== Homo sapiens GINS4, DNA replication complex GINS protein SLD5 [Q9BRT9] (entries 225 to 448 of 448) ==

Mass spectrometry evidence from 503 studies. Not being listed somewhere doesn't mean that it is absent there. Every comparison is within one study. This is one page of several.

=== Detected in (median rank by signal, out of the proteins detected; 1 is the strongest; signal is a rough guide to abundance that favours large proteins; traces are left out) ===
  BT-474 cells; no. 3800 of 6100 (3 studies, 3100 to 3800)
  iPSC-derived cardiomyocytes; no. 4500 of 8500 (2 studies, 3500 to 5400)
  neurons; no. 3700 of 5800 (1 study)
  LX-2 cells; no. 4200 of 7300 (2 studies, 4100 to 4200)
  iPSC-derived astrocytes (Homo sapiens with JC polyomavirus); no. 4200 of 7600 (1 study)
  Panc 10.05 cells; no. 3600 of 5500 (1 study)
  BT-549 cells; no. 3800 of 6100 (2 studies, 3200 to 4500)
  Calu-3 cells (Homo sapiens with Severe acute respiratory syndrome coronavirus 2); no. 4300 of 7500 (2 studies, 3300 to 5200)
  HMC3 cells; no. 4400 of 8100 (2 studies, 4400 to 4500)
  Ewing sarcoma xenograft tumors (Homo sapiens with Mus musculus); no. 3700 of 5600 (1 study)
  induced neurons; no. 4500 of 8100 (2 studies, 2700 to 6200)
  EOL-1 cells; no. 3800 of 5900 (1 study)
  glioma stem cells; no. 4600 of 8500 (2 studies, 4200 to 5000)
  cultured cancer cells; no. 4600 of 8300 (1 study)
  NCI-H2030 cells; no. 4000 of 6200 (1 study)
  ML-2 cells; no. 3800 of 5800 (1 study)
  Calu-3 cells; no. 4300 of 7400 (2 studies, 3600 to 5100)
  HT-1080 cells; no. 4600 of 8200 (3 studies, 3400 to 5100)
  iPSC-derived neurons; no. 4000 of 6300 (2 studies, 2600 to 5500)
  HEL cells; no. 3800 of 5500 (1 study)
  OV231 cells; no. 4300 of 7200 (1 study)
  MCF7 and T47D cells; no. 4400 of 7400 (1 study)
  NB4 cells; no. 3900 of 6000 (1 study)
  A375R cells; no. 3800 of 5600 (1 study)
  medulloblastoma; no. 4500 of 7700 (2 studies, 4300 to 4600)
  MFM223 and MDA-MB-231 cells; no. 4200 of 6900 (1 study)
  K029A cells; no. 4100 of 6600 (1 study)
  HMy2.C1R cells; no. 4500 of 7700 (1 study)
  HCCLM3 cells; no. 3900 of 5800 (1 study)
  Hep3B2.1-7 cells; no. 4200 of 6600 (1 study)
  medulloblastoma tumor; no. 4700 of 8300 (1 study)
  RCC4 cells; no. 4100 of 6300 (1 study)
  HPAC cells; no. 4100 of 6100 (1 study)
  HaCaT cells (Homo sapiens with Human alphaherpesvirus 1); no. 4000 of 5800 (1 study)
  SET-2 cells; no. 4100 of 5900 (1 study)
  Ewing sarcoma cells; no. 4500 of 7300 (1 study)
  iPSC-derived microglia; no. 4300 of 6500 (1 study)
  Mono-Mac-6 cells; no. 4100 of 6000 (1 study)
  GP2d cells; no. 4400 of 6700 (1 study)
  NCI-H929 cells; no. 4900 of 8500 (1 study)
  PSN1 cells; no. 5100 of 8900 (1 study)
  NCI-H1568 cells; no. 4600 of 7200 (1 study)
  PANC-1 cells; no. 5100 of 8500 (2 studies, 4900 to 5300)
  BE(2)-C cells; no. 4800 of 7400 (1 study)
  COR-L24 cells; no. 5200 of 8500 (1 study)
  head and neck squamous cell carcinoma tumor; no. 5400 of 9200 (1 study)
  KM12 cells; no. 4600 of 6700 (1 study)
  renal proximal tubular epithelial cells (Homo sapiens with BK polyomavirus); no. 4900 of 7500 (1 study)
  renal proximal tubular epithelial cells; no. 5000 of 7500 (1 study)
  osteoblasts; no. 4800 of 7100 (1 study)
  SU.86.86 cells; no. 5100 of 7900 (1 study)
  MCF10A cells; no. 5300 of 8400 (2 studies, 4400 to 6200)
  urothelial cells; no. 5100 of 7500 (1 study)
  urothelial cells (Homo sapiens with BK polyomavirus); no. 5100 of 7500 (1 study)
  lentoid bodies; no. 5500 of 8700 (1 study)
  HFFF-TERT fibroblasts (Homo sapiens with human cytomegalovirus); no. 5000 of 7300 (1 study)
  SW1463 cells; no. 5500 of 8600 (1 study)
  A-498 cells; no. 5100 of 7400 (1 study)
  brain endothelial cells; no. 5500 of 8500 (1 study)
  aortic endothelial cells; no. 5500 of 8600 (1 study)
  SW620 cells; no. 5300 of 7900 (1 study)
  ovarian tumor; no. 5100 of 7300 (1 study)
  trophectoderm-like cells; no. 6000 of 8600 (1 study)
  iPSC-derived macrophages; no. 6300 of 9100 (1 study)
  NCI-H660 cells; no. 6400 of 9500 (1 study)

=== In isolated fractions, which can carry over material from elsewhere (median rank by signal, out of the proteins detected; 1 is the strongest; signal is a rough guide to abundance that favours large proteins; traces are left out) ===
  BLaER1 cells, chromatin; no. 1400 of 4800 (1 study)
  LS1034 cells, culture medium; no. 1700 of 5700 (1 study)

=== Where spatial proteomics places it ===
  cytosol; U2OS cells, Flp-In 293 cells, HEK293 cells, CFBE41o- cells

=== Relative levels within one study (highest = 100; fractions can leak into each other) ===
  HCC1954 cells 100, HCC1569 cells 81, HCC1937 cells 78, LCC2 cells 72, down to HCC70 cells 45
  HCC1937 cells 100, BT-549 cells 77, MDA-MB-468 cells 64, MDA-MB-453 cells 60, down to MDA-MB-231 cells 45
  embryoid bodies 100, induced pluripotent stem cells 98, foreskin fibroblasts 37
  embryonic stem cells 100, embryoid bodies 76, foreskin fibroblasts 34
  embryonic stem cells 100, embryoid bodies 72, foreskin fibroblasts 46
  KG-1 cells 100, RS4;11 cells 95, KG-1a cells 73, U-937 cells 71, down to ME-1 cells 18
  KYSE-270 cells 100, COR-L24 cells 53, SU.86.86 cells 42
  HEK293T cells 100, Jurkat cells 67, SK-N-AS cells 30, CAL-33 cells 27
  PH5CH hepatocytes 100, HLE cells 78, Huh7 cells 42, HLF cells 39, down to PLC/PRF/5 cells 15
  Jurkat cells 100, A431 cells 86, BLM cells 84, NCI-H1975 cells 69, down to MCF7 cells 37
  MIA PaCa-2 cells 100, Panc 10.05 cells 27, HPAC cells 22, PANC-1 cells 11, down to AsPC-1 cells 6
  Jurkat cells 100, U2OS cells 89, HEK293 cells 71, K562 cells 69, down to LNCaP cells 10
  PH5CM-LTb1 cells 100, PH5CH cells 97, PH5CH-LTm cells 91, HLE cells 77, down to PLC/PRF/5 cells 15
  IGROV1 cells 100, JHOC-5 cells 87, SK-OV-3 cells 80, ES-2 cells 74, down to KURAMOCHI cells 38
  fractions of neural stem cells: cytosol 100, whole 80, nucleus 34
  fractions of HEK293T cells: SEC61b-positive ER membrane vesicles 100, whole 51, microsomes 41

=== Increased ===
  human 22Rv1 prostate cancer cells vs human RWPE-1 benign prostate epithelial cells | 22Rv1 prostate cancer cells vs benign RWPE-1 cells, both in MEM | 3× (n=3)
  human A1847 ovarian cancer cells | thalidomide-degrader-resistant vs parental | 1.5× (n=4)
  human A375 melanoma cells | gemcitabine (20 nM, 24 h) vs untreated | 1.6× (n=3)
  primary B cells isolated from human peripheral blood and cultured | EBV infection (4 days) vs uninfected | 8.4× (n=3)
  primary B cells isolated from human peripheral blood and cultured | EBV infection (7 days) vs uninfected | 8.6× (n=3)
  primary B cells isolated from human peripheral blood and cultured | EBV infection (14 days) vs uninfected | 6.5× (n=3)
  primary B cells isolated from human peripheral blood and cultured | EBV infection (28 days) vs uninfected | 4.6× (n=3)
  human Calu-3 cells | SARS-CoV-2 infection (24 h) vs mock | 1.3× (n=3)
  FACS-sorted erythroid cells from in vitro differentiation of human CD34+ hematopoietic stem and progenitor cells | orthochromatic stage vs polychromatophilic stage | 4.5× (n=4)
  human HFF-1 foreskin fibroblasts | HCMV infection (72 h) vs mock, in wild-type cells | 2.4× (n=4)
  human hTERT-RPE-1 cells synchronised with palbociclib | 15 h (M/early G1) vs 0 h after release from palbociclib arrest | 1.3× (n=2)
  human induced pluripotent stem cells 201B7 vs human dermal fibroblasts HDF1388 in culture | iPSC 201B7 vs parental dermal fibroblasts | 11× (n=3)
  human K029A melanoma cells | chronic BRAF-inhibitor resistant vs parental, both DMSO-treated | 1.6× (n=3)
  human K029A melanoma cells | pitavastatin plus GGPP vs pitavastatin alone, in BRAF-inhibitor resistant cells | 1.4× (n=3)
  human LNCaP prostate cancer cells vs human RWPE-1 benign prostate epithelial cells | LNCaP prostate cancer cells vs benign RWPE-1 cells, both in MEM | 2.1× (n=3)
  early-stage non-small cell lung cancer tumours | squamous cell carcinoma vs adenocarcinoma | 1.6× (n=32)
  early-stage non-small cell lung cancer tumours | large cell carcinoma vs adenocarcinoma | 1.6× (n=22)
  early-stage non-small cell lung cancer tumours | large cell neuroendocrine carcinoma vs adenocarcinoma | 2.2× (n=10)
  human MDA-MB-231 triple-negative breast cancer cells | cisplatin-resistant vs cisplatin-sensitive | 1.5× (n=3)
  human PaTu-8902 pancreatic cancer cells | 5 uM brequinar (7 days) vs DMSO | 1.9× (n=3)
  neurons differentiated from human pluripotent stem cells | fragile X syndrome vs control | 1.6× (n=4)
  human RD embryonal rhabdomyosarcoma cells | STAU1 knockdown vs control | 1.8× (n=3)
  human U251 glioblastoma cells | 10 µM L41 (72 h) vs untreated | 1.5× (n=3)
  human U251 glioblastoma cells | 10 µM ALGERNON (72 h) vs untreated | 1.7× (n=3)
  human U-2 OS osteosarcoma cells | 32 °C vs 37 °C in CPSF6 knockdown cells | 1.6× (n=4)
  chromatin fraction of human U2OS cells | H2O2 (60 min) vs untreated | 2.8× (n=4)

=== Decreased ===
  human 1BR3-hTERT immortalized fibroblasts | 6 Gy irradiation (48 h) vs untreated, in PBRM1 knockout cells | 3.5× (n=2)
  human 22Rv1 prostate cancer cells | PeS-9 (4 µM, 48 h) vs DMSO vehicle | 1.6× (n=3)
  human A375 melanoma cells | riboflavin-deficient vs 1 µM riboflavin medium, 144 h | 1.9× (n=5)
  human A375 melanoma cells | CR-1-31-B (10 nM, 36 h) vs DMSO | 1.6× (n=4)
  human A549 lung adenocarcinoma cells | bleomycin (60 ug/mL, 72 h) vs DMSO control | 5.4× (n=5)
  human A549 lung carcinoma cells | cisplatin vs dimethylformamide vehicle | 2.3× (n=5)
  human A549 lung carcinoma cells | 4 Gy ionizing radiation vs unirradiated, both PRDX6 knockdown | 3.4× (n=3)
  human A673 Ewing sarcoma cells with doxycycline-inducible EWSR1-FLI1 shRNA | doxycycline-induced EWSR1-FLI1 knockdown vs untreated | 2.2× (n=3)
  human BT474 breast cancer cells | 20 µM E2 vs untreated | 2× (n=4)
  human cerebral organoids derived from stem cells | day 70 vs day 0 of differentiation | 2.1× (n=4)
  human cerebral organoids derived from stem cells | day 120 vs day 0 of differentiation | 2.5× (n=4)
  human CHLA-25 Ewing sarcoma cells with doxycycline-inducible EWSR1-ERG shRNA | doxycycline-induced EWSR1-ERG knockdown vs untreated | 2× (n=3)
  differentiated epithelial cells of human colon organoids grown in vitro vs stem cells of human colon organoids grown in vitro | differentiated cells vs stem cells | 2× (n=3)
  10-week cortical organoids differentiated from human induced pluripotent stem cells vs human induced pluripotent stem cells (UCLiOO017-A-1 line) | cortical organoids (IDMA medium) vs undifferentiated iPSCs | quantified only in iPSC (n=3)
  cultured human cells (FamB set) | Torin plus ATR inhibitor vs Torin alone | 1.3× (n=4)
  cultured human cells | STM METTL3 inhibitor vs DMSO | 1.4× (n=4)
  human neural stem cells differentiated in culture for 14 days vs human neural stem cells in culture | 14 days of differentiation (PBS) vs undifferentiated | 1.7× (n=3)
  embryoid bodies differentiated from human H9 embryonic stem cells vs human H9 embryonic stem cells | embryoid body differentiation vs undifferentiated stem cells | 1.3× (n=3)
  embryoid bodies differentiated from human HS980 embryonic stem cells vs human HS980 embryonic stem cells | embryoid body differentiation vs undifferentiated stem cells | 1.4× (n=3)
  human EW-22 Ewing sarcoma cells with doxycycline-inducible EWSR1-FLI1 shRNA | doxycycline-induced EWSR1-FLI1 knockdown vs untreated | 1.9× (n=3)
  human EW-3 Ewing sarcoma cells with doxycycline-inducible EWSR1-ERG shRNA | doxycycline-induced EWSR1-ERG knockdown vs untreated | 1.8× (n=3)
  human GSC456 glioblastoma stem cells | YRDC knockdown vs control knockdown, both in high threonine medium | 1.4× (n=4)
  human HCC827 lung adenocarcinoma cells | gefitinib-resistant HCC827/GR vs parental HCC827 | 2.7× (n=3)
  human HT29 colorectal cancer cells | PHD2 and GSTP1 double knockout vs control | 2.4× (n=3)
  human Huh7 hepatoma cells | MERS-CoV infection (24 h) vs mock | 1.4× (n=3)
  NP-40-soluble fraction of human IMR90 lung fibroblasts | replicative senescent vs proliferative | 2.4× (n=4)
  NP-40-soluble fraction of human IMR90 lung fibroblasts | replicative senescent vs proliferative, both ATP-supplemented | 2.5× (n=4)
  total lysate of human IMR90 lung fibroblasts | replicative senescent vs proliferative | 2.4× (n=4)
  proliferative early-passage human IMR90 lung fibroblasts | Inflachromene (5 days) vs untreated | quantified only in untreated (n=3)
  proliferative early-passage human IMR90 lung fibroblasts | serum starvation (0.01% FBS, 1 day) vs complete medium | 7.8× (n=3)
  proliferative early-passage human IMR90 lung fibroblasts | hydrogen peroxide (2 h, lysed 24 h later) vs untreated | 1.6× (n=3)
  human IMR90 lung fibroblasts | replicative senescence vs proliferative cells | 1.6× (n=4)
  human hiPSC-derived Ngn2-induced neurons vs human hiPSCs | Ngn2-induced neurons (18 days) vs hiPSCs | 13× (n=2)
  H9 human embryonic stem cells differentiating into induced neurons by NGN2 induction | day 10 vs day 0 of neuronal differentiation | 1.4× (n=2)
  H9 human embryonic stem cells differentiating into induced neurons by NGN2 induction | day 12 vs day 0 of neuronal differentiation | 1.7× (n=2)
  human iPSC-derived cells carrying doxycycline-inducible NGN2, cultured feeder-free | day 14 of neuronal induction vs undifferentiated iPSCs | 4.1× (n=3)
  human induced pluripotent stem cells differentiated into keratinocytes in culture | day 17 of differentiation vs day 0 | 3.2× (n=5)
  human KOLF2.1J iPSCs differentiated into neurons in culture | day 7 of neuronal differentiation vs undifferentiated iPSCs | quantified only in day 0 (n=5)
  human KOLF2.1J iPSCs differentiated into neurons in culture | day 10 of neuronal differentiation vs undifferentiated iPSCs | quantified only in day 0 (n=5)
  human KOLF2.1J iPSCs differentiated into neurons in culture | day 14 of neuronal differentiation vs undifferentiated iPSCs | quantified only in day 0 (n=5)
  human KOLF2.1J iPSCs differentiated into neurons in culture | day 21 of neuronal differentiation vs undifferentiated iPSCs | quantified only in day 0 (n=5)
  human KOLF2.1J iPSCs differentiated into neurons in culture | day 28 of neuronal differentiation vs undifferentiated iPSCs | quantified only in day 0 (n=5)
  human NGN3-inducible iPSC-derived neurons (NGN3m line) differentiated in culture | day 5 vs day 3 of doxycycline-induced NGN3 differentiation | 1.6× (n=3)
  human Ff-I01 iPSCs differentiated into hepatocyte-like cells in 2D culture | day 4 of differentiation vs day 0 iPSCs | 1.9× (n=2)
  human Ff-I01 iPSCs differentiated into hepatocyte-like cells in 2D culture | day 7 of differentiation vs day 0 iPSCs | 3.4× (n=3)
  human Ff-I01 iPSCs differentiated into hepatocyte-like cells in 2D culture | day 9 of differentiation vs day 0 iPSCs | 3.6× (n=3)
  human Ff-I01 iPSCs differentiated into hepatocyte-like cells in 2D culture | day 11 of differentiation vs day 0 iPSCs | 6.1× (n=3); this study has 3 more such comparisons
  human jejunal enteroids derived from adult stem cells | apical-out suspension culture vs Matrigel culture, both in differentiation medium for 6 days | quantified only in Matrigel enteroids (n=4)
  human K562 cells with SNORD91A gene inactivated | PMA vs untreated, in SNORD91A-inactivated cells | 1.7× (n=4)
  immortalized human KM155C25 skeletal muscle satellite cells | differentiation day 1 (24 h) vs proliferating myoblasts (day -1) | 1.7× (n=3)
  immortalized human KM155C25 skeletal muscle satellite cells | differentiation day 2 (48 h) vs proliferating myoblasts (day -1) | 2.9× (n=3)
  immortalized human KM155C25 skeletal muscle satellite cells | differentiation day 3 (72 h) vs proliferating myoblasts (day -1) | 3.4× (n=3)
  immortalized human KM155C25 skeletal muscle satellite cells | differentiation day 4 (96 h) vs proliferating myoblasts (day -1) | 3.8× (n=3)
  human LNCaP cells grown in charcoal-stripped serum medium | 10 nM R1881 vs ethanol vehicle | 3.3× (n=3)
  human LNCaP cells | compound T (48 h) vs DMSO | 1.6× (n=3)
  human LUHMES cells differentiated towards neurons in culture | day 15 of differentiation vs day 0, wild type | 5× (n=3)
  MM134 human lobular carcinoma cell xenograft tumours grown intraductally in mouse mammary glands | ovariectomy with vehicle vs intact mice with vehicle | 2.8× (n=5)
  human MCF7 breast cancer cells | STARD7 shRNA knockdown vs control shRNA | 1.9× (n=3)
  human MDA-MB-231 breast cancer cells | palbociclib (7 days) vs DMSO, in serum-containing medium | 3.1× (n=2)
  human MDA-MB-231 breast cancer cells | palbociclib (7 days) vs DMSO, serum-free medium for the last 24 h | 2.7× (n=3)
  serum-free culture medium of human MDA-MB-231 breast cancer cells | palbociclib (7 days) vs DMSO | 1.9× (n=3)
  Mel-167 circulating melanoma tumor cell line with doxycycline-inducible CTTN shRNA | doxycycline-induced CTTN knockdown vs uninduced | 2× (n=3)
  human MHH-ES-1 Ewing sarcoma cells with doxycycline-inducible EWSR1-FLI1 shRNA | doxycycline-induced EWSR1-FLI1 knockdown vs untreated | 4.7× (n=3)
  human MM.1S multiple myeloma cells | palbociclib (24 h) vs DMSO | 1.5× (n=2)
  human MM.1S multiple myeloma cells | YKL-06-102 (24 h) vs DMSO | 1.4× (n=2)
  human MO3.13 oligodendroglial cell line | PMA vs untreated | 1.6× (n=3)
  human NCI-H2030 lung cancer cells | CDS2 knockout vs control sgRNA | 1.6× (n=4)
  human OCI-Ly18 diffuse large B cell lymphoma cells | DOT1L inhibitor plus EZH2 inhibitor vs DMSO | 1.6× (n=4)
  human OMM2.5 uveal melanoma cells expressing Cas9 with a doxycycline-inducible CDS2 sgRNA | doxycycline-induced CDS2 knockout vs DMSO vehicle | 2.4× (n=3)
  human epithelial ovarian cancer cells | re-adherent cells vs spheroids | 1.4× (n=3)
  human high-grade serous ovarian cancer cells | BCL2 inhibitor (72 h) vs DMSO | quantified only in DMSO (n=3)
  human high-grade serous ovarian cancer cells | MEK inhibitor (72 h) vs DMSO | quantified only in DMSO (n=3)
  human PANC-1 pancreatic cancer cells | RMC-7977 (168 h) vs DMSO | 1.9× (n=3)
  human pancreatic ductal adenocarcinoma cells | sotorasib (5 days) vs DMSO | 1.9× (n=3)
  pancreatic cells differentiated in vitro from human embryonic stem cell line HUES8 | day 59 duct-like organoids vs day 13 pancreatic progenitors | 2.3× (n=3)
  human PC3 cells | compound T (48 h) vs DMSO | 1.7× (n=3)
  human PC-3 prostate cancer cells | β-boswellic acid (50 µM, 48 h) vs untreated | 2× (n=3)
  human RD-ES Ewing sarcoma cells with doxycycline-inducible EWSR1-FLI1 shRNA | doxycycline-induced EWSR1-FLI1 knockdown vs untreated | 3.1× (n=3)
  human ReNcell neural stem cells differentiated into neurons | day 8 vs day 0 of neuronal induction, 2D culture | 1.9× (n=2)
  human ReNcell neural stem cells differentiated into neurons | day 18 vs day 0 of neuronal induction, 2D culture | 1.9× (n=2)
  human SH-SY5Y neuroblastoma cells | retinoic acid (7 days) vs vehicle | 1.9× (n=3)
  human SH-SY5Y neuroblastoma cells | FT671 vs DMSO, undifferentiated | 1.6× (n=3)
  human SH-SY5Y neuroblastoma cells | retinoic acid in 10% FBS for 6 days vs undifferentiated | 2× (n=3)
  human SH-SY5Y neuroblastoma cells | retinoic acid then retinoic acid plus TPA in 10% FBS for 6 days vs undifferentiated | 2.2× (n=3)
  human SH-SY5Y neuroblastoma cells | differentiation for 10 days vs undifferentiated, wild type | 8.1× (n=3)
  human SK-ES-1 Ewing sarcoma cells with doxycycline-inducible EWSR1-FLI1 shRNA | doxycycline-induced EWSR1-FLI1 knockdown vs untreated | 1.5× (n=3)
  human SK-MEL-2 melanoma cells | CDS2 knockout vs control sgRNA | 1.5× (n=4)
  human SW1222 colorectal cancer cells | hypoxia vs normoxia, both at pH 6.4 | 1.7× (n=3)
  human SW620 colorectal adenocarcinoma cells vs human SW480 colorectal adenocarcinoma cells | SW620 vs SW480 cells | 1.3× (n=3)
  intact dorsal forebrain-enriched telencephalic organoids grown from human H9 embryonic stem cells | day 60 vs day 40 | 1.4× (n=3)
  human U2OS osteosarcoma cells | Nutlin-3a (24 h) vs DMSO, in parental cells | 1.7× (n=10)
  human U2OS osteosarcoma cells | Nutlin-3a (24 h) vs DMSO, in RFX7 knock-out cells | 2× (n=10)

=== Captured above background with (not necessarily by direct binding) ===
  RIME pull-downs from human 42D enzalutamide-resistant prostate cancer cells | ARNTL pull-down vs IgG, enzalutamide-resistant 42D cells | quantified only in ARNTL 42D (n=4)
  anti-FLAG pull-downs from human HEK293T cells | FLAG-USP19 pull-down vs FLAG-MXRA8 pull-down | 3.1× (n=4)
  anti-GFP pull-downs from human U2OS (FRT) cells expressing GFP-tagged proteins | PARP1-GFP pull-down vs GFP alone, unirradiated | quantified only in PARP1 (n=4)

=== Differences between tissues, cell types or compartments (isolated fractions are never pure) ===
  Homo sapiens | fibroblasts vs iPSCs | 2.6× lower (n=3)
  Homo sapiens | foreskin fibroblasts vs H9 embryonic stem cells | 2.9× lower (n=3)
  Homo sapiens | foreskin fibroblasts vs HS980 embryonic stem cells | 2.1× lower (n=3)
  Homo sapiens | immortalized HCMEC/D3 cells vs primary HBMVEC | 1.6× higher (n=3)
  Homo sapiens HEK293F cells | nuclear fraction vs cytoplasmic fraction | 1.6× higher (n=4)
  human HEK293T cells expressing cleavable epitope-tagged REEP5 | microsomes vs cell lysate | 1.5× lower (n=3)
  human HEK293T cells expressing cleavable epitope-tagged SEC61b | microsomes vs cell lysate | 1.4× lower (n=3)
  Homo sapiens | HepG2 cells vs PH5CH hepatocytes | 4.1× lower (n=3)
  Homo sapiens | HT-29 cells vs iPSCs | 1.6× lower (n=3)
  Homo sapiens | Huh-7 Lunet hepatoma cells vs HEK293 cells | quantified only in HEK293 (n=4)
  Homo sapiens | KURAMOCHI vs OVSAHO cells | 1.6× lower (n=6)
  human neural stem cells | nucleus vs whole cell input | 2.2× lower (n=4)
  human neural stem cells | nucleus vs cytosol | 2.9× lower (n=4)
  Homo sapiens | hSYN1::dTomato+ neurons vs SOX2::EGFP+ progenitors at day 40 | 2.9× lower (n=3)
  Homo sapiens | hSYN1::dTomato+ neurons vs SOX2::EGFP+ progenitors at day 60 | 2.6× lower (n=3)
  Homo sapiens | hSYN1::dTomato+ neurons vs SOX2::EGFP+ progenitors at day 90 | 2.3× lower (n=3)
  Homo sapiens | hSYN1::dTomato+ neurons vs SOX2::EGFP+ progenitors at day 120 | 2.2× lower (n=3)
  Homo sapiens | PC3 vs 22RV1 cells, both vehicle controls in full medium | 3.2× lower (n=2)

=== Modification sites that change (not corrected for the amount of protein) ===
  S12 phosphorylation (Q9BRT9): orthotopic xenograft tumours of human HPAF-II pancreatic cancer cells in NSG mice | ETC-159 (56 h) vs vehicle | 5.5× lower (n=5)